== Amidophosphoribosyltransferase (purF) in Escherichia coli ==

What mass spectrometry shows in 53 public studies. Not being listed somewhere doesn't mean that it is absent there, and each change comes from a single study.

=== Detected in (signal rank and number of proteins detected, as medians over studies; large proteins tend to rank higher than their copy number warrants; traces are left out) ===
• biofilm: rank 550 of 2100 (2 studies, 420 to 680)
• cultured cells: rank 700 of 1900 (43 studies, middle half 460 to 1000)
• cultured cells (Escherichia coli with Escherichia virus T7): rank 1200 of 2700 (1 study)
• cultured cells (Escherichia coli with Escherichia phage hildybeyeler): rank 1600 of 2400 (1 study)
• SNU-C5 cells (Homo sapiens with Escherichia coli): rank 4900 of 9100 (1 study)

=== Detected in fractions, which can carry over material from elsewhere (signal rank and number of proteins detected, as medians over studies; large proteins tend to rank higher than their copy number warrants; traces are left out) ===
• culture medium (Escherichia phage lambda with Escherichia coli): rank 190 of 1500 (1 study)
• cultured cells, soluble fraction: rank 310 of 2100 (1 study)
• cultured cells, soluble high molecular weight fraction: rank 320 of 1800 (1 study)

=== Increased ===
• 90 min outgrowth vs stationary phase (0 min), in Escherichia coli K-12 cells growing in LB: 4.3x (n=2)
• exponential phase vs lag phase, in Escherichia coli K-12 DH5α cells grown in M9LB medium: 1.3x (n=3)
• hfq deletion vs wild type, in Escherichia coli K-12 MG1655 cells grown in Gutnick minimal medium and nitrogen-starved for 24 h: 1.9x (n=3)
• nitroxoline-resistant mutant M10 vs wild type, in Escherichia coli ATCC 25922 grown to early stationary phase in Mueller-Hinton broth: 1.5x (n=4)
• lon E240K suppressor vs rnpA49 parent, both at 40 C, in Escherichia coli K-12 MG1655 cultures: 1.4x (n=2)
• 5x rnpA49 amplification vs rnpA49 parent, both at 40 C, in Escherichia coli K-12 MG1655 cultures: 1.5x (n=2)
• evolved K4Me2 vs K4e parental strain, during mevalonate production, in engineered formatotrophic Escherichia coli K4 strains carrying the mevalonate pathway plasmid: 2.5x (n=4)
• glucose plus casamino acids vs glucose only, wild type, in Escherichia coli BW25113 cells grown in M9 minimal medium: 1.6x (n=3)
• glucose plus casamino acids vs glucose only, argR deletion, in Escherichia coli BW25113 cells grown in M9 minimal medium: 1.7x (n=3)
• glucose plus casamino acids vs glucose only, strain LY177, in Escherichia coli cells grown in M9 minimal medium: 3.2x (n=3)
• 0.5 mM IPTG vs no IPTG, phaB plasmid, in engineered E. coli strain MX203 cultures: 3x (n=3)
• EPEC-0 infection (2 h) vs uninfected, in human SNU-C5 colorectal cancer cells: 8.9x (n=2)
• EPEC-1 infection (2 h) vs uninfected, in human SNU-C5 colorectal cancer cells: 42x (n=2)
• EPEC-2 infection (2 h) vs uninfected, in human SNU-C5 colorectal cancer cells: 35x (n=2)
• EPEC-1 TirAA infection (2 h) vs uninfected, in human SNU-C5 colorectal cancer cells: 51x (n=2)

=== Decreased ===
• dnaKJ and lon deletion vs wild type, in Escherichia coli MG1655 cells grown in LB: 1.6x (n=2)
• human serum vs RPMI medium, 2 h, in Escherichia coli clinical strain B36 cells: 4.2x (n=6)
• human serum vs RPMI medium, 2 h, in Escherichia coli clinical strain MS14384 cells: 1.8x (n=6)
• human serum vs RPMI medium, 2 h, in Escherichia coli clinical strain MS14387 cells: 3.4x (n=6)
• evolved K4Me1 vs K4e parental strain, during mevalonate production, in engineered formatotrophic Escherichia coli K4 strains carrying the mevalonate pathway plasmid: 4.2x (n=4)
• evolved K4Me1 vs K4e parental strain, in engineered formatotrophic Escherichia coli K4 strains: 2.5x (n=3)
• strain LY177 vs strain BW25113, both in glucose, in Escherichia coli cells grown in M9 minimal medium: 2.4x (n=3)